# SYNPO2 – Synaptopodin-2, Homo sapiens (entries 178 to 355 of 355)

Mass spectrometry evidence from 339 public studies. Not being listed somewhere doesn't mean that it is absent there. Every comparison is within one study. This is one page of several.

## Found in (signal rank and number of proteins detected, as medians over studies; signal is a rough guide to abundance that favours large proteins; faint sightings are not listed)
  thyroid gland | #2700 of 4000 (1 study)
  iPSC-derived astrocytes | #3600 of 6900 (3 studies, 3600 to 4800)
  A549-ACE2 cells (Homo sapiens with Severe acute respiratory syndrome coronavirus 2) | #3300 of 5700 (1 study)
  exocrine pancreas | #3600 of 6700 (1 study)
  RH36 cells | #2900 of 4300 (1 study)
  A549 cells (Homo sapiens with Influenza A virus) | #4200 of 8600 (1 study)
  jejunal mucosa | #3700 of 6400 (1 study)
  HFFF2 cells (Homo sapiens with Human betaherpesvirus 5) | #3800 of 6800 (1 study)
  A549-ACE2 cells | #3600 of 5700 (1 study)
  transplanted colon organoids | #3900 of 6700 (1 study)
  ovarian tumor | #4100 of 7300 (3 studies, 2900 to 5000)
  A549 cells | #4500 of 8700 (2 studies, 3300 to 5800)
  A549-hACE2 cells (Homo sapiens with Severe acute respiratory syndrome coronavirus 2) | #4000 of 6700 (1 study)
  NCI-H2030 cells | #3500 of 5000 (1 study)
  bone marrow mesenchymal stem cells | #4200 of 7100 (1 study)
  A549-hACE2 cells | #4100 of 6700 (1 study)
  retinal pigment epithelium | #4300 of 7100 (1 study)
  liver spheroids | #4000 of 5900 (1 study)
  choroid plexus organoids | #4300 of 6300 (1 study)
  giant cell tumor of bone cells | #4600 of 7000 (1 study)
  medulloblastoma | #5000 of 8200 (1 study)
  medulloblastoma tumor | #5000 of 8300 (1 study)
  1BR3-hTERT cells | #4800 of 7400 (1 study)
  embryonic stem cells | #6000 of 9000 (1 study)
  embryoid bodies | #6100 of 9000 (1 study)

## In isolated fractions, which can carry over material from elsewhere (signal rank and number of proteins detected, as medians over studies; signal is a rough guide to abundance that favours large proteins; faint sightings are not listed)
  stomach, ultrafiltrate below 10 kDa | #63 of 1700 (1 study)
  stomach, ultrafiltrate fraction (<10 kDa) | #77 of 410 (1 study)
  cerebral cortex, microvessels | #390 of 6100 (1 study)
  myotubes, culture medium | #280 of 2500 (1 study)
  SH-SY5Y cells, mitochondria | #310 of 3000 (1 study)
  skeletal muscle, mitochondria-enriched fraction | #200 of 1100 (1 study)
  fibroblasts, mitochondria | #300 of 2300 (1 study)
  aorta, anion exchange early peak | #250 of 1200 (1 study)
  aorta, whole extract | #270 of 1200 (1 study)
  aorta, heparin cation exchange peak | #360 of 1900 (1 study)
  aorta, anion exchange late peak | #310 of 1200 (1 study)
  angular gyrus, sarkosyl-insoluble fraction | #1700 of 7500 (1 study)

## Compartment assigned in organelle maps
  nucleus | NCI-H1568 cells, NCI-H1975 cells, NCI-H2009 cells
  endoplasmic reticulum (UniProt gives nucleus and cytoplasm) | SGBS adipocytes

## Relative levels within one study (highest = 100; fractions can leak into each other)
  MCF7 cells 100, HCC1419 cells 49, HCC38 cells 34, CAL-51 cells 25, down to T47D cells 15
  foreskin fibroblasts 100, induced pluripotent stem cells 12, embryoid bodies 11
  foreskin fibroblasts 100, embryoid bodies 24, embryonic stem cells 23
  foreskin fibroblasts 100, embryoid bodies 32, embryonic stem cells 23
  SK-N-AS cells 100, HEK293T cells 32, Jurkat cells 27, CAL-33 cells 26
  skull 100, vertebra 47, pelvis 37
  gastric tumor stroma 100, gastric tumor tissue immune cells 16

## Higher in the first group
  bleomycin (60 ug/mL, 72 h) vs DMSO control — human A549 lung adenocarcinoma cells — 1.8× (n=5)
  embryoid body differentiation vs undifferentiated stem cells — embryoid bodies differentiated from human HS980 embryonic stem cells vs human HS980 embryonic stem cells — 1.3× (n=3)
  TGFB1 (10 ng/mL, 48 h) vs untreated — human HCCLM3 hepatocellular carcinoma cells — 1.5× (n=3)
  testosterone, follistatin and myokine cocktail combined vs untreated — human embryonic stem cell-derived skeletal muscle myotubes (GENEA016 line) differentiated in culture — 1.7× (n=3)
  follistatin vs untreated — human embryonic stem cell-derived skeletal muscle myotubes (GENEA016 line) differentiated in culture — 2.2× (n=3)
  serum starvation (0.01% FBS, 1 day) vs complete medium — proliferative early-passage human IMR90 lung fibroblasts — 2.3× (n=3)
  pro-fibrotic conditions (no bFGF, higher seeding density) vs control (bFGF) — decellularized extracellular matrix deposited by iPSC-derived cardiac fibroblasts — 9.9× (n=3)
  day 17 of differentiation vs day 0 — human induced pluripotent stem cells differentiated into keratinocytes in culture — quantified only in Day 17 (n=5)
  passage 0 vs day 17 of differentiation — human induced pluripotent stem cells differentiated into keratinocytes in culture — 3.6× (n=5)
  day 34 vs day 22 of differentiation — kidney organoids differentiated from human induced pluripotent stem cells — 38× (n=3)
  differentiation day 1 (24 h) vs proliferating myoblasts (day -1) — immortalized human KM155C25 skeletal muscle satellite cells — 1.5× (n=3)
  differentiation day 2 (48 h) vs proliferating myoblasts (day -1) — immortalized human KM155C25 skeletal muscle satellite cells — 2.2× (n=3)
  differentiation day 3 (72 h) vs proliferating myoblasts (day -1) — immortalized human KM155C25 skeletal muscle satellite cells — 3.3× (n=3)
  differentiation day 4 (96 h) vs proliferating myoblasts (day -1) — immortalized human KM155C25 skeletal muscle satellite cells — 4× (n=3)
  idiopathic pulmonary fibrosis vs control — lung tissue biopsies from adult patients — 2.5× (n=11)
  A-83-01 vs no inhibitor, both with TGFb — human LX2 hepatic stellate cells — 2× (n=3)
  PMA (96 h) vs untreated — human MO3.13 oligodendroglial cell line — 4.1× (n=3)
  PMA vs untreated — human MO3.13 oligodendroglial cell line — 3.1× (n=3)
  differentiation medium vs proliferation medium — immortalized human skeletal muscle cells (7304.1 line) in differentiation medium vs immortalized human skeletal muscle cells (7304.1 line) in proliferation medium — 1.6× (n=3)
  IGF1 supplementation vs none, day 3 of differentiation — primary human myotubes differentiated in culture from skeletal muscle myoblasts in serum-free medium — 1.5× (n=4)
  day 10 vs day 1 of differentiation, without IGF1 — primary human myotubes differentiated in culture from skeletal muscle myoblasts in serum-free medium — 6.4× (n=4)
  day 10 vs day 1 of differentiation, with IGF1 — primary human myotubes differentiated in culture from skeletal muscle myoblasts in serum-free medium — 4.8× (n=4)
  STAU1 knockdown vs control — human RD embryonal rhabdomyosarcoma cells — 3.1× (n=3)
  retinoic acid in 10% FBS for 6 days vs undifferentiated — human SH-SY5Y neuroblastoma cells — 1.6× (n=3)
  aging vs control — human WI-38 fibroblast cells — 18×

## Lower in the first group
  DZNep vs vehicle, mock-infected — human A549-ACE2 cells — 2.2× (n=4)
  adrenocortical tumour vs normal adrenal tissue — adrenal gland tissue from children — 4.7× (n=32)
  triple-negative breast tumor vs matched adjacent non-tumor tissue — surgically resected breast tissue from patients with triple-negative breast cancer — 2.4× (n=9)
  primary colorectal cancer tumour vs normal colon tissue — formalin-fixed paraffin-embedded tissue from colorectal cancer patients — 8.9× (n=16)
  colorectal cancer tumor vs adjacent normal tissue — colon tissue from colorectal cancer patients — 1.8× (n=45)
  conversion into adipocyte-like cells vs non-converted fibroblasts — normal human dermal fibroblasts cultured in vitro — 7.8× (n=6)
  HCMV infection (48 h) vs mock, in wild-type cells — human HFF-1 foreskin fibroblasts — 2.6× (n=4)
  HCMV infection (72 h) vs mock, in wild-type cells — human HFF-1 foreskin fibroblasts — 6.5× (n=4)
  HCMV infection (48 h) vs mock, in ZAP knockout cells — human HFF-1 foreskin fibroblasts — 1.9× (n=4)
  HCMV infection (72 h) vs mock, in ZAP knockout cells — human HFF-1 foreskin fibroblasts — 4.2× (n=4)
  iPSC 201B7 vs parental dermal fibroblasts — human induced pluripotent stem cells 201B7 vs human dermal fibroblasts HDF1388 in culture — quantified only in Fibroblasts (n=3)
  aneurysm tissue without thrombus vs control aorta — infrarenal abdominal aorta tissue from human adults — 4.2× (n=5)
  TGF-β for 48 h (samples labelled tgfb_1ug) vs untreated — primary human kidney proximal tubular epithelial cells (hTECs) expanded in culture — 1.3× (n=3)
  liver metastasis vs normal adjacent colon mucosa — liver tissue of patients with metastatic colorectal cancer vs colon tissue of patients with metastatic colorectal cancer — 8.4× (n=4)
  large cell carcinoma vs adenocarcinoma — early-stage non-small cell lung cancer tumours — 1.5× (n=22)
  TGFb vs serum-free medium alone — human LX2 hepatic stellate cells — 2× (n=3)
  doxycycline-induced expanded PABPN1 (Ala16) vs vehicle — cytosolic fraction of human MB135 myoblasts with inducible PABPN1 Ala16 — 1.6× (n=3)
  tamoxifen-resistant (TAMR) vs parental, both serum-starved and unstimulated — human MCF7 breast cancer cells — quantified only in parental 0 min (n=3)
  long-term estrogen-deprived (LTED) cells in their own estrogen-free medium vs parental cells in normal medium — human MCF7 breast cancer cells — quantified only in parental (n=3)
  tamoxifen-resistant (TAMR) cells with 4-hydroxytamoxifen vs parental cells in normal medium — human MCF7 breast cancer cells — quantified only in parental (n=3)
  long-term estrogen deprivation vs parental regular medium — human MCF7 breast cancer cells — 3.9× (n=3)
  metformin vs no metformin, both with IFN-gamma — human monocyte-derived macrophages — 3.2× (n=8)
  IFN-γ (48 h) vs no IFN-γ, both with negative control siRNA — human NCI-H1944 lung adenocarcinoma cells — 1.5× (n=3)
  IFN-γ (48 h) vs no IFN-γ, both with PTP4A1 siRNA — human NCI-H1944 lung adenocarcinoma cells — 1.5× (n=3)
  48 h after enzymatic dissociation vs undissociated monolayer — human induced pluripotent stem cell-derived retinal pigment epithelium monolayers — 1.3× (n=3)
  10 µM TBBPS vs DMSO (8 days) — in vitro differentiated human SGBS adipocytes — 1.8× (n=4)
  10 µM TCBPA vs DMSO (8 days) — in vitro differentiated human SGBS adipocytes — 1.5× (n=4)
  differentiated vs undifferentiated, wild type — human SH-SY5Y neuroblastoma cells — 2.6× (n=3)
  3% FBS vs 10% FBS, both with retinoic acid for 6 days — human SH-SY5Y neuroblastoma cells — 1.8× (n=3)
  2 days after wounding vs 1 day after wounding — full-thickness skin biopsies from leg wounds of healthy older adults — 2× (n=14)
  7 days after wounding vs 1 day after wounding — full-thickness skin biopsies from leg wounds of healthy older adults — 2.5× (n=14)
  West Nile virus infection vs mock — human SK-N-SH neuroblastoma cells — 1.6× (n=3)
  reconditioning with whole blood vs decellularized — tissue-engineered human veins — 1.4× (n=15)

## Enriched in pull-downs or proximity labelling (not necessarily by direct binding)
  anti-AAK1 IP from wild-type vs AAK1 knockout cells — anti-AAK1 immunoprecipitates from human hTERT RPE1 cells — quantified only in wild-type IP (n=4)

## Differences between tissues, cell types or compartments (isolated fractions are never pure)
  anion exchange late peak vs early peak — guanidine-HCl extracts of thoracic aortic aneurysm tissue from patients — 2.1× lower (n=3)
  isolated cerebral vessels vs bulk cortical tissue — cortical brain tissue of healthy adult humans — 6.6× higher (n=4)
  fibroblasts vs embryonic stem cells — Homo sapiens — 9.5× higher (n=3)
  fibroblasts vs iPSCs — Homo sapiens — 7.7× higher (n=3)
  foreskin fibroblasts vs H9 embryonic stem cells — Homo sapiens — 4.1× higher (n=3)
  foreskin fibroblasts vs HS980 embryonic stem cells — Homo sapiens — 4.3× higher (n=3)
  nuclear vs cytoplasmic fraction, mock-infected — Homo sapiens foreskin fibroblasts — 2.9× higher (n=3)
  hepatic stellate cells vs hepatocytes — Homo sapiens — quantified only in Stellate cells (n=3)
  blood vessels vs alveoli — laser-microdissected formalin-fixed paraffin-embedded lung sections from people with idiopathic pulmonary fibrosis — 5.3× higher (n=3)
  islets vs exocrine tissue, non-pregnant — Homo sapiens — 1.7× higher (n=6)
  stroma vs tumor epithelium — Homo sapiens — 33× higher (n=15)
  skull vs pelvis — Homo sapiens — 2.7× higher (n=15)
  skull vs vertebra — Homo sapiens — 2.2× higher (n=15)
  tumor cell compartment vs stroma compartment, primary tumor — Homo sapiens — quantified only in Primary stroma (n=12)
  fibroblast-like synoviocytes vs mesenchymal stromal cells — Homo sapiens — 35× lower (n=5)
  whole adipose tissue vs stromal vascular fraction — Homo sapiens — 2× higher (n=7)

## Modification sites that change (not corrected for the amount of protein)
  S1064 phosphorylation (Q9UMS6): 10% serum (10 min) vs untreated — human cardiac myocytes (HCM) in culture — 85× lower (n=4)
  S1079 phosphorylation (Q9UMS6): 10% serum (10 min) vs untreated — human cardiac myocytes (HCM) in culture — 4.2× lower (n=4)
  S224 phosphorylation (Q9UMS6): nifedipine vs DMSO control — human cardiac organoids derived from pluripotent stem cells in culture — 6.3× higher (n=4)
  S226 phosphorylation (Q9UMS6): MRTX1257 (24 h) vs DMSO — human NCI-H358 lung cancer cells — 1.6× higher (n=4)
  S226 phosphorylation (Q9UMS6): MRTX1257 (72 h) vs DMSO — human NCI-H358 lung cancer cells — 4.8× higher (n=4)
  S226 phosphorylation (Q9UMS6): advanced heart failure vs non-failing control — left ventricle myocardium of adult humans — 1.8× higher (n=8)
  S226 phosphorylation (Q9UMS6): 2 µM rosiglitazone vs solvent control — differentiated human SGBS adipocytes at day 12 — 2.1× lower (n=4)
  S363 phosphorylation (Q9UMS6): MRTX1257 (24 h) vs DMSO — human NCI-H358 lung cancer cells — 1.9× higher (n=4)
  S363 phosphorylation (Q9UMS6): DYRK1A(WT)-SFB overexpression vs parental — human RPE-1 retinal pigment epithelial cells — 3.5× higher (n=4)
  S363 phosphorylation (Q9UMS6): kinase-dead DYRK1A(K188R)-SFB vs wild-type DYRK1A-SFB overexpression — human RPE-1 retinal pigment epithelial cells — 4.2× lower (n=4)
  S365 phosphorylation (Q9UMS6): MRTX1257 (24 h) vs DMSO — human NCI-H358 lung cancer cells — 2× higher (n=4)
  S365 phosphorylation (Q9UMS6): DYRK1A(WT)-SFB overexpression vs parental — human RPE-1 retinal pigment epithelial cells — 4.6× higher (n=4)
  S365 phosphorylation (Q9UMS6): kinase-dead DYRK1A(K188R)-SFB vs wild-type DYRK1A-SFB overexpression — human RPE-1 retinal pigment epithelial cells — 5.2× lower (n=4)
  S604 phosphorylation (Q9UMS6): 10% serum (10 min) vs untreated — human cardiac myocytes (HCM) in culture — 2.5× higher (n=4)
  S604 phosphorylation (Q9UMS6): MRTX1257 (72 h) vs DMSO — human NCI-H358 lung cancer cells — 1.8× higher (n=4)
  S604 phosphorylation (Q9UMS6): advanced heart failure vs non-failing control — left ventricle myocardium of adult humans — 1.8× higher (n=8)
  S604 phosphorylation (Q9UMS6): DYRK1B-SFB overexpression (doxycycline, 36 h) vs DYRK1B control line — human RPE1 epithelial cells — 1.5× higher (n=2)
  S604 phosphorylation (Q9UMS6): DYRK1A(WT)-SFB overexpression vs parental — human RPE-1 retinal pigment epithelial cells — 9.1× higher (n=4)
  S604 phosphorylation (Q9UMS6): kinase-dead DYRK1A(K188R)-SFB vs wild-type DYRK1A-SFB overexpression — human RPE-1 retinal pigment epithelial cells — 10× lower (n=4)
  S604 phosphorylation (Q9UMS6): 2 µM rosiglitazone vs solvent control — differentiated human SGBS adipocytes at day 12 — 3× lower (n=4)
  S604 phosphorylation (Q9UMS6): lipid-tethered Siglec-9 glycopolypeptide vs vehicle, both with LPS for 5 min — CMAS knockout THP-1 macrophages stimulated with LPS — 1.5× higher (n=3)
  S623 phosphorylation (Q9UMS6): 2 µM rosiglitazone vs solvent control — differentiated human SGBS adipocytes at day 12 — 2.4× lower (n=4)
  S637 phosphorylation (Q9UMS6): 10% serum (10 min) vs untreated — human cardiac myocytes (HCM) in culture — 1.5× higher (n=4)
  S638 phosphorylation (Q9UMS6): 2 µM rosiglitazone vs solvent control — differentiated human SGBS adipocytes at day 12 — 4× lower (n=4)
  S675 phosphorylation (Q9UMS6): 2 µM rosiglitazone vs solvent control — differentiated human SGBS adipocytes at day 12 — 4.8× lower (n=4)
  S675 phosphorylation (Q9UMS6): differentiated adipocytes (solvent) vs preadipocytes — differentiated human SGBS adipocytes at day 12 vs human SGBS preadipocytes — 7.1× higher (n=4)
  S729 phosphorylation (Q9UMS6): 2 µM rosiglitazone vs solvent control — differentiated human SGBS adipocytes at day 12 — 2.2× lower (n=4)
  S777 phosphorylation (Q9UMS6): 10% serum (10 min) vs untreated — human cardiac myocytes (HCM) in culture — 3.7× higher (n=4)
  S777 phosphorylation (Q9UMS6): advanced heart failure vs non-failing control — left ventricle myocardium of adult humans — 2.9× higher (n=8)
  S777 phosphorylation (Q9UMS6): 2 µM rosiglitazone vs solvent control — differentiated human SGBS adipocytes at day 12 — 4× lower (n=4)
  S781 phosphorylation (Q9UMS6): advanced heart failure vs non-failing control — left ventricle myocardium of adult humans — 4.2× higher (n=8)
  S781 phosphorylation (Q9UMS6): 2 µM rosiglitazone vs solvent control — differentiated human SGBS adipocytes at day 12 — 4.2× lower (n=4)
  S902 phosphorylation (Q9UMS6): MRTX1257 (24 h) vs DMSO — human NCI-H358 lung cancer cells — 2× higher (n=4)
  S902 phosphorylation (Q9UMS6): MRTX1257 (72 h) vs DMSO — human NCI-H358 lung cancer cells — 3.2× higher (n=4)
  S902 phosphorylation (Q9UMS6): long-term estrogen-deprived (LTED) vs parental, both serum-starved and unstimulated — human MCF7 breast cancer cells — 21× lower (n=3)
  S902 phosphorylation (Q9UMS6): DYRK1B-SFB overexpression (doxycycline, 36 h) vs DYRK1B control line — human RPE1 epithelial cells — 2.9× higher (n=2)
  S902 phosphorylation (Q9UMS6): differentiated adipocytes (solvent) vs preadipocytes — differentiated human SGBS adipocytes at day 12 vs human SGBS preadipocytes — 5.6× lower (n=4)
  S906 phosphorylation (Q9UMS6): long-term estrogen-deprived (LTED) vs parental, both serum-starved and unstimulated — human MCF7 breast cancer cells — 16× lower (n=3)
  S906 phosphorylation (Q9UMS6): DYRK1A(WT)-SFB overexpression vs parental — human RPE-1 retinal pigment epithelial cells — 4.3× higher (n=4)
  S906 phosphorylation (Q9UMS6): kinase-dead DYRK1A(K188R)-SFB vs wild-type DYRK1A-SFB overexpression — human RPE-1 retinal pigment epithelial cells — 5.6× lower (n=4)
  S930 phosphorylation (Q9UMS6): 10% serum (10 min) vs untreated — human cardiac myocytes (HCM) in culture — 3.1× higher (n=4)
  S930 phosphorylation (Q9UMS6): differentiated adipocytes (solvent) vs preadipocytes — differentiated human SGBS adipocytes at day 12 vs human SGBS preadipocytes — 8.6× lower (n=4)
  T606 phosphorylation (Q9UMS6): 2 µM rosiglitazone vs solvent control — differentiated human SGBS adipocytes at day 12 — 3.4× lower (n=4)
  T610 phosphorylation (Q9UMS6): 2 µM rosiglitazone vs solvent control — differentiated human SGBS adipocytes at day 12 — 2.5× lower (n=4)
  T610 phosphorylation (Q9UMS6): differentiated adipocytes (solvent) vs preadipocytes — differentiated human SGBS adipocytes at day 12 vs human SGBS preadipocytes — 2.1× higher (n=4)
  T626 phosphorylation (Q9UMS6): 2 µM rosiglitazone vs solvent control — differentiated human SGBS adipocytes at day 12 — 2.7× lower (n=4)
  T626 phosphorylation (Q9UMS6): differentiated adipocytes (solvent) vs preadipocytes — differentiated human SGBS adipocytes at day 12 vs human SGBS preadipocytes — 1.9× higher (n=4)
  T692 and/or T693 phosphorylation (Q9UMS6): 2 µM rosiglitazone vs solvent control — differentiated human SGBS adipocytes at day 12 — quantified only in rosiglitazone (n=4)
  T723 phosphorylation (Q9UMS6): 2 µM rosiglitazone vs solvent control — differentiated human SGBS adipocytes at day 12 — 2.1× lower (n=4)
  T723 phosphorylation (Q9UMS6): differentiated adipocytes (solvent) vs preadipocytes — differentiated human SGBS adipocytes at day 12 vs human SGBS preadipocytes — 1.8× higher (n=4)
  T755 phosphorylation (Q9UMS6): 2 µM rosiglitazone vs solvent control — differentiated human SGBS adipocytes at day 12 — 2.5× lower (n=4)
  T755 phosphorylation (Q9UMS6): differentiated adipocytes (solvent) vs preadipocytes — differentiated human SGBS adipocytes at day 12 vs human SGBS preadipocytes — 2.8× higher (n=4)
  T787 phosphorylation (Q9UMS6): 2 µM rosiglitazone vs solvent control — differentiated human SGBS adipocytes at day 12 — 2.4× lower (n=4)
  T904 phosphorylation (Q9UMS6): 10% serum (10 min) vs untreated — human cardiac myocytes (HCM) in culture — 16× higher (n=4)
  Y622 phosphorylation (Q9UMS6): 10% serum (10 min) vs untreated — human cardiac myocytes (HCM) in culture — 4.6× higher (n=4)
  Y622 phosphorylation (Q9UMS6): 10% serum (10 min) vs untreated — human ML-1 cells — 3.9× lower (n=4)
  Y840 phosphorylation (Q9UMS6): 10% serum (10 min) vs untreated — human cardiac myocytes (HCM) in culture — 3× higher (n=4)